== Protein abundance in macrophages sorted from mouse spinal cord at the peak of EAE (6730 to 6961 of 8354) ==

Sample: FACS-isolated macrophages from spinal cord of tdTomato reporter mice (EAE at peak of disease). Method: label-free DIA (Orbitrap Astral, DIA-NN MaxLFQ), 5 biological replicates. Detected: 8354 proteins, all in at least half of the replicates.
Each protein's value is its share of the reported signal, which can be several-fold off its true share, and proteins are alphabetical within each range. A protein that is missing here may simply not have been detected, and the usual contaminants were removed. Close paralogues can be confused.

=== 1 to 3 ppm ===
{"Gene": "Adhfe1", "Protein name": "Hydroxyacid-oxoacid transhydrogenase, mitochondrial"}
{"Gene": "Apoa4", "Protein name": "Apolipoprotein A-IV"}
{"Gene": "Aptx", "Protein name": "Aprataxin"}
{"Gene": "Arl15", "Protein name": "ADP-ribosylation factor-like protein 15"}
{"Gene": "B4galt4", "Protein name": "Beta-1,4-galactosyltransferase 4"}
{"Gene": "Bbx", "Protein name": "HMG box transcription factor BBX"}
{"Gene": "Brd8", "Protein name": "Bromodomain-containing protein 8"}
{"Gene": "Brwd1", "Protein name": "Bromodomain and WD repeat-containing protein 1"}
{"Gene": "Btbd9", "Protein name": "BTB/POZ domain-containing protein 9"}
{"Gene": "Ca3", "Protein name": "Carbonic anhydrase 3"}
{"Gene": "Ccdc61", "Protein name": "Centrosomal protein CCDC61"}
{"Gene": "Cdc37l1", "Protein name": "Hsp90 co-chaperone Cdc37-like 1"}
{"Gene": "Cend1", "Protein name": "Cell cycle exit and neuronal differentiation protein 1"}
{"Gene": "Cfap36", "Protein name": "Cilia- and flagella-associated protein 36"}
{"Gene": "Clk2", "Protein name": "Dual specificity protein kinase CLK2"}
{"Gene": "Clu", "Protein name": "Clusterin"}
{"Gene": "Cmc1", "Protein name": "COX assembly mitochondrial protein homolog"}
{"Gene": "Dcaf6", "Protein name": "DDB1- and CUL4-associated factor 6"}
{"Gene": "Depdc5", "Protein name": "GATOR1 complex protein DEPDC5"}
{"Gene": "Dgcr8", "Protein name": "Microprocessor complex subunit DGCR8"}
{"Gene": "Diaph3", "Protein name": "Protein diaphanous homolog 3"}
{"Gene": "Dph2", "Protein name": "2-(3-amino-3-carboxypropyl)histidine synthase subunit 2"}
{"Gene": "Dus2", "Protein name": "tRNA-dihydrouridine(20) synthase [NAD(P)+]-like"}
{"Gene": "Ehd2", "Protein name": "EH domain-containing protein 2"}
{"Gene": "Epha2", "Protein name": "Ephrin type-A receptor 2"}
{"Gene": "Ermn", "Protein name": "Ermin"}
{"Gene": "Esam", "Protein name": "Endothelial cell-selective adhesion molecule"}
{"Gene": "Fkbp9", "Protein name": "Peptidyl-prolyl cis-trans isomerase FKBP9"}
{"Gene": "Fnbp1l", "Protein name": "Formin-binding protein 1-like"}
{"Gene": "Gmeb2", "Protein name": "Glucocorticoid modulatory element-binding protein 2"}
{"Gene": "Gpatch1", "Protein name": "G patch domain-containing protein 1"}
{"Gene": "Gps2", "Protein name": "G protein pathway suppressor 2"}
{"Gene": "Gramd2b", "Protein name": "GRAM domain-containing protein 2B"}
{"Gene": "Haus1", "Protein name": "HAUS augmin-like complex subunit 1"}
{"Gene": "Hdac10", "Protein name": "Polyamine deacetylase HDAC10"}
{"Gene": "Hspa12b", "Protein name": "Heat shock 70 kDa protein 12B"}
{"Gene": "Hus1", "Protein name": "Checkpoint protein HUS1"}
{"Gene": "Igf1", "Protein name": "Insulin-like growth factor 1"}
{"Gene": "Igfbp7", "Protein name": "Insulin-like growth factor-binding protein 7"}
{"Gene": "Il10rb", "Protein name": "Interleukin-10 receptor subunit beta"}
{"Gene": "Il18bp", "Protein name": "Interleukin-18-binding protein"}
{"Gene": "Il4r", "Protein name": "Interleukin-4 receptor subunit alpha"}
{"Gene": "Insr", "Protein name": "Insulin receptor"}
{"Gene": "Irf2bp1", "Protein name": "Interferon regulatory factor 2-binding protein 1"}
{"Gene": "Itgb2l", "Protein name": "Integrin beta-2-like protein"}
{"Gene": "Itpk1", "Protein name": "Inositol-tetrakisphosphate 1-kinase"}
{"Gene": "Josd2", "Protein name": "Josephin-2"}
{"Gene": "Manea", "Protein name": "Glycoprotein endo-alpha-1,2-mannosidase"}
{"Gene": "Map2k5", "Protein name": "Dual specificity mitogen-activated protein kinase kinase 5"}
{"Gene": "Me3", "Protein name": "NADP-dependent malic enzyme, mitochondrial"}
{"Gene": "Med28", "Protein name": "Mediator of RNA polymerase II transcription subunit 28"}
{"Gene": "Mettl17", "Protein name": "Ribosome assembly protein METTL17, mitochondrial"}
{"Gene": "Mmp12", "Protein name": "Macrophage metalloelastase"}
{"Gene": "Mrpl23", "Protein name": "Large ribosomal subunit protein uL23m"}
{"Gene": "Mrpl49", "Protein name": "Large ribosomal subunit protein mL49"}
{"Gene": "Mrps6", "Protein name": "Small ribosomal subunit protein bS6m"}
{"Gene": "Mtres1", "Protein name": "Mitochondrial transcription rescue factor 1"}
{"Gene": "Mtss1", "Protein name": "Protein MTSS 1"}
{"Gene": "Nadsyn1", "Protein name": "Glutamine-dependent NAD(+) synthetase"}
{"Gene": "Nfil3", "Protein name": "Nuclear factor interleukin-3-regulated protein"}
{"Gene": "Nod2", "Protein name": "Nucleotide-binding oligomerization domain-containing protein 2"}
{"Gene": "Nos3", "Protein name": "Nitric oxide synthase 3"}
{"Gene": "Ntaq1", "Protein name": "Protein N-terminal glutamine amidohydrolase"}
{"Gene": "Oas2", "Protein name": "2'-5'-oligoadenylate synthase 2"}
{"Gene": "Pex6", "Protein name": "Peroxisomal ATPase PEX6"}
{"Gene": "Pfkfb1", "Protein name": "6-phosphofructo-2-kinase/fructose-2,6-bisphosphatase 1"}
{"Gene": "Polr3gl", "Protein name": "DNA-directed RNA polymerase III subunit RPC7-like"}
{"Gene": "Pomgnt2", "Protein name": "Protein O-linked-mannose beta-1,4-N-acetylglucosaminyltransferase 2"}
{"Gene": "Ppp1r14b", "Protein name": "Protein phosphatase 1 regulatory subunit 14B"}
{"Gene": "Pwwp2b", "Protein name": "PWWP domain-containing protein 2B"}
{"Gene": "R3hcc1l", "Protein name": "Coiled-coil domain-containing protein R3HCC1L"}
{"Gene": "Rab19", "Protein name": "Ras-related protein Rab-19"}
{"Gene": "Rest", "Protein name": "RE1-silencing transcription factor"}
{"Gene": "Rnf169", "Protein name": "E3 ubiquitin-protein ligase RNF169"}
{"Gene": "Rps6ka2", "Protein name": "Ribosomal protein S6 kinase alpha-2"}
{"Gene": "Samd1", "Protein name": "Sterile alpha motif domain-containing protein 1"}
{"Gene": "Saysd1", "Protein name": "SAYSvFN domain-containing protein 1"}
{"Gene": "Serac1", "Protein name": "Protein SERAC1"}
{"Gene": "Siglec12", "Protein name": "Sialic acid-binding Ig-like lectin 12"}
{"Gene": "Sirt3", "Protein name": "NAD-dependent protein deacetylase sirtuin-3"}
{"Gene": "Slc2a8", "Protein name": "Solute carrier family 2, facilitated glucose transporter member 8"}
{"Gene": "Slc38a2", "Protein name": "Sodium-coupled neutral amino acid symporter 2"}
{"Gene": "Slc46a3", "Protein name": "Lysosomal proton-coupled steroid conjugate and bile acid symporter SLC46A3"}
{"Gene": "Slx4ip", "Protein name": "Protein SLX4IP"}
{"Gene": "Smdt1", "Protein name": "Essential MCU regulator, mitochondrial"}
{"Gene": "Smug1", "Protein name": "Single-strand selective monofunctional uracil DNA glycosylase"}
{"Gene": "Snrnp35", "Protein name": "U11/U12 small nuclear ribonucleoprotein 35 kDa protein"}
{"Gene": "Taf12", "Protein name": "Transcription initiation factor TFIID subunit 12"}
{"Gene": "Tars3", "Protein name": "Threonine--tRNA ligase 2, cytoplasmic"}
{"Gene": "Tdrd3", "Protein name": "Tudor domain-containing protein 3"}
{"Gene": "Tgfbr2", "Protein name": "TGF-beta receptor type-2"}
{"Gene": "Tmem134", "Protein name": "Transmembrane protein 134"}
{"Gene": "Tmem147", "Protein name": "BOS complex subunit TMEM147"}
{"Gene": "Tmem87b", "Protein name": "Transmembrane protein 87B"}
{"Gene": "Tox4", "Protein name": "TOX high mobility group box family member 4"}
{"Gene": "Tp53bp2", "Protein name": "Apoptosis-stimulating of p53 protein 2"}
{"Gene": "Tsen15", "Protein name": "tRNA-splicing endonuclease subunit Sen15"}
{"Gene": "Tspan2", "Protein name": "Tetraspanin-2"}
{"Gene": "Tspan7", "Protein name": "Tetraspanin-7"}
{"Gene": "Tubb1", "Protein name": "Tubulin beta-1 chain"}
{"Gene": "U2af1l4", "Protein name": "Splicing factor U2AF 26 kDa subunit"}
{"Gene": "Ubn1", "Protein name": "Ubinuclein-1"}
{"Gene": "Urgcp", "Protein name": "Up-regulator of cell proliferation"}
{"Gene": "Usp36", "Protein name": "Ubiquitin carboxyl-terminal hydrolase 36"}
{"Gene": "Uxs1", "Protein name": "UDP-glucuronic acid decarboxylase 1"}
{"Gene": "Wdr53", "Protein name": "WD repeat-containing protein 53"}
{"Gene": "Wdr90", "Protein name": "WD repeat-containing protein 90"}
{"Gene": "Wipi1", "Protein name": "WD repeat domain phosphoinositide-interacting protein 1"}
{"Gene": "Zbed6", "Protein name": "Zinc finger BED domain-containing protein 6"}
{"Gene": "Zbtb1", "Protein name": "Zinc finger and BTB domain-containing protein 1"}
{"Gene": "Zbtb43", "Protein name": "Zinc finger and BTB domain-containing protein 43"}
{"Gene": "Zc3h10", "Protein name": "Zinc finger CCCH domain-containing protein 10"}
{"Gene": "Zcchc2", "Protein name": "Zinc finger CCHC domain-containing protein 2"}
{"Gene": "Zfp26", "Protein name": "Zinc finger protein 26"}
{"Gene": "Zfp292", "Protein name": "Zinc finger protein 292"}
{"Gene": "Znf431", "Protein name": "Zinc finger protein 431"}
{"Gene": "Znf728", "Protein name": "Zinc finger protein 728"}

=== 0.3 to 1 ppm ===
{"Gene": "Acp3", "Name": "Prostatic acid phosphatase"}
{"Gene": "Actr6", "Name": "Actin-related protein 6"}
{"Gene": "Alcam", "Name": "CD166 antigen"}
{"Gene": "Alkbh6", "Name": "Probable RNA/DNA demethylase ALKBH6"}
{"Gene": "Antkmt", "Name": "Adenine nucleotide translocase lysine N-methyltransferase"}
{"Gene": "Atg4a", "Name": "Cysteine protease ATG4A"}
{"Gene": "B3galt4", "Name": "Beta-1,3-galactosyltransferase 4"}
{"Gene": "B4gat1", "Name": "Beta-1,4-glucuronyltransferase 1"}
{"Gene": "Bap1", "Name": "Ubiquitin carboxyl-terminal hydrolase BAP1"}
{"Gene": "Bcat1", "Name": "Branched-chain-amino-acid aminotransferase, cytosolic"}
{"Gene": "Bcr", "Name": "Breakpoint cluster region protein"}
{"Gene": "Bmpr2", "Name": "Bone morphogenetic protein receptor type-2"}
{"Gene": "Cacna2d1", "Name": "Voltage-dependent calcium channel subunit alpha-2/delta-1"}
{"Gene": "Castor1", "Name": "Cytosolic arginine sensor for mTORC1 subunit 1"}
{"Gene": "Ccdc59", "Name": "Thyroid transcription factor 1-associated protein 26"}
{"Gene": "Cd93", "Name": "Complement component C1q receptor"}
{"Gene": "Chic2", "Name": "Cysteine-rich hydrophobic domain-containing protein 2"}
{"Gene": "Chml", "Name": "Rab proteins geranylgeranyltransferase component A 2"}
{"Gene": "Cmtm4", "Name": "CKLF-like MARVEL transmembrane domain-containing protein 4"}
{"Gene": "Cox4i2", "Name": "Cytochrome c oxidase subunit 4 isoform 2, mitochondrial"}
{"Gene": "Ctif", "Name": "CBP80/20-dependent translation initiation factor"}
{"Gene": "Cyp2s1", "Name": "Cytochrome P450 2S1"}
{"Gene": "Dag1", "Name": "Dystroglycan 1"}
{"Gene": "Dclre1c", "Name": "Protein artemis"}
{"Gene": "Ddt", "Name": "D-dopachrome decarboxylase"}
{"Gene": "Drosha", "Name": "Ribonuclease 3"}
{"Gene": "DSCC1", "Name": "Sister chromatid cohesion protein DCC1"}
{"Gene": "Dusp23", "Name": "Dual specificity protein phosphatase 23"}
{"Gene": "Dut", "Name": "Deoxyuridine 5'-triphosphate nucleotidohydrolase"}
{"Gene": "Ears2", "Name": "Nondiscriminating glutamyl-tRNA synthetase EARS2, mitochondrial"}
{"Gene": "Elf4", "Name": "ETS-related transcription factor Elf-4"}
{"Gene": "Entpd2", "Name": "Ectonucleoside triphosphate diphosphohydrolase 2"}
{"Gene": "Fahd1", "Name": "Oxaloacetate tautomerase FAHD1, mitochondrial"}
{"Gene": "Fam210b", "Name": "Protein FAM210B, mitochondrial"}
{"Gene": "Fam76a", "Name": "Protein FAM76A"}
{"Gene": "Fam89b", "Name": "Leucine repeat adapter protein 25"}
{"Gene": "Fbxl8", "Name": "F-box/LRR-repeat protein 8"}
{"Gene": "Fos", "Name": "Protein c-Fos"}
{"Gene": "FRRS1", "Name": "Ferric-chelate reductase 1"}
{"Gene": "Fut11", "Name": "GDP-fucose protein O-fucosyltransferase 4"}
{"Gene": "Ggnbp2", "Name": "Gametogenetin-binding protein 2"}
{"Gene": "Gins1", "Name": "DNA replication complex GINS protein PSF1"}
{"Gene": "Glipr1", "Name": "Glioma pathogenesis-related protein 1"}
{"Gene": "Gpr180", "Name": "Integral membrane protein GPR180"}
{"Gene": "Gramd1a", "Name": "Protein Aster-A"}
{"Gene": "Gsdme", "Name": "Gasdermin-E"}
{"Gene": "Gzmb", "Name": "Granzyme B(G,H)"}
{"Gene": "H2-Q10", "Name": "H-2 class I histocompatibility antigen, Q10 alpha chain"}
{"Gene": "Hace1", "Name": "E3 ubiquitin-protein ligase HACE1"}
{"Gene": "Hdac7", "Name": "Histone deacetylase 7"}
{"Gene": "Hmbox1", "Name": "Homeobox-containing protein 1"}
{"Gene": "Hsbp1", "Name": "Heat shock factor-binding protein 1"}
{"Gene": "Ice2", "Name": "Little elongation complex subunit 2"}
{"Gene": "Il1a", "Name": "Interleukin-1 alpha"}
{"Gene": "Il6st", "Name": "Interleukin-6 receptor subunit beta"}
{"Gene": "Impdh1", "Name": "Inosine-5'-monophosphate dehydrogenase 1"}
{"Gene": "Kansl1", "Name": "KAT8 regulatory NSL complex subunit 1"}
{"Gene": "Kbtbd4", "Name": "Kelch repeat and BTB domain-containing protein 4"}
{"Gene": "Kcnj10", "Name": "ATP-sensitive inward rectifier potassium channel 10"}
{"Gene": "Klhl20", "Name": "Kelch-like protein 20"}
{"Gene": "Kti12", "Name": "Protein KTI12 homolog"}
{"Gene": "Lama1", "Name": "Laminin subunit alpha-1"}
{"Gene": "Lat2", "Name": "Linker for activation of T-cells family member 2"}
{"Gene": "Lin9", "Name": "Protein lin-9 homolog"}
{"Gene": "Lpar6", "Name": "Lysophosphatidic acid receptor 6"}
{"Gene": "Lyrm2", "Name": "LYR motif-containing protein 2"}
{"Gene": "Maff", "Name": "Transcription factor MafF"}
{"Gene": "Map3k15", "Name": "Mitogen-activated protein kinase kinase kinase 15"}
{"Gene": "Mblac1", "Name": "Metallo-beta-lactamase domain-containing protein 1"}
{"Gene": "Metap1d", "Name": "Methionine aminopeptidase 1D, mitochondrial"}
{"Gene": "Mettl5", "Name": "rRNA N(6)-adenosine-methyltransferase METTL5"}
{"Gene": "Mib2", "Name": "E3 ubiquitin-protein ligase MIB2"}
{"Gene": "Mrpl42", "Name": "Large ribosomal subunit protein mL42"}
{"Gene": "Mrps18a", "Name": "Large ribosomal subunit protein mL66"}
{"Gene": "Mrps26", "Name": "Small ribosomal subunit protein mS26"}
{"Gene": "Msh3", "Name": "DNA mismatch repair protein Msh3"}
{"Gene": "Msl2", "Name": "E3 ubiquitin-protein ligase MSL2"}
{"Gene": "Mvk", "Name": "Mevalonate kinase"}
{"Gene": "Myh2", "Name": "Myosin-2"}
{"Gene": "Ndufv3", "Name": "NADH dehydrogenase [ubiquinone] flavoprotein 3, mitochondrial"}
{"Gene": "Nr2c2ap", "Name": "Nuclear receptor 2C2-associated protein"}
{"Gene": "Nthl1", "Name": "Endonuclease III-like protein 1"}
{"Gene": "Pcmtd2", "Name": "Protein-L-isoaspartate O-methyltransferase domain-containing protein 2"}
{"Gene": "Pet100", "Name": "Protein PET100 homolog, mitochondrial"}
{"Gene": "Pheta1", "Name": "Sesquipedalian-1"}
{"Gene": "Phyhipl", "Name": "Phytanoyl-CoA hydroxylase-interacting protein-like"}
{"Gene": "Pigw", "Name": "Glucosaminyl-phosphatidylinositol-acyltransferase PIGW"}
{"Gene": "Ppp2r3c", "Name": "Serine/threonine-protein phosphatase 2A regulatory subunit B'' subunit gamma"}
{"Gene": "Prag1", "Name": "Inactive tyrosine-protein kinase PRAG1"}
{"Gene": "Pts", "Name": "6-pyruvoyl tetrahydrobiopterin synthase"}
{"Gene": "Q8BGC1", "Name": "UPF0489 protein C5orf22 homolog"}
{"Gene": "Rab28", "Name": "Ras-related protein Rab-28"}
{"Gene": "Rbm42", "Name": "RNA-binding protein 42"}
{"Gene": "Rnf214", "Name": "RING finger protein 214"}
{"Gene": "Sap30l", "Name": "Histone deacetylase complex subunit SAP30L"}
{"Gene": "Senp8", "Name": "Sentrin-specific protease 8"}
{"Gene": "Septin3", "Name": "Neuronal-specific septin-3"}
{"Gene": "Sigirr", "Name": "Single Ig IL-1-related receptor"}
{"Gene": "Slc26a11", "Name": "Sodium-independent sulfate anion transporter"}
{"Gene": "Slc4a1", "Name": "Band 3 anion transport protein"}
{"Gene": "Slc66a2", "Name": "Solute carrier family 66 member 2"}
{"Gene": "Spata2", "Name": "Spermatogenesis-associated protein 2"}
{"Gene": "Syt1", "Name": "Synaptotagmin-1"}
{"Gene": "Tasl", "Name": "TLR adapter interacting with SLC15A4 on the lysosome"}
{"Gene": "Thnsl2", "Name": "Threonine synthase-like 2"}
{"Gene": "Tmem177", "Name": "Transmembrane protein 177"}
{"Gene": "Topors", "Name": "E3 ubiquitin-protein ligase Topors"}
{"Gene": "Ttc32", "Name": "Tetratricopeptide repeat protein 32"}
{"Gene": "Ttr", "Name": "Transthyretin"}
{"Gene": "Usp22", "Name": "Ubiquitin carboxyl-terminal hydrolase 22"}
{"Gene": "Vwf", "Name": "von Willebrand factor"}
{"Gene": "Whamm", "Name": "WASP homolog-associated protein with actin, membranes and microtubules"}
{"Gene": "Xpr1", "Name": "Solute carrier family 53 member 1"}
{"Gene": "Zap70", "Name": "Tyrosine-protein kinase ZAP-70"}
{"Gene": "Zkscan3", "Name": "Zinc finger protein with KRAB and SCAN domains 3"}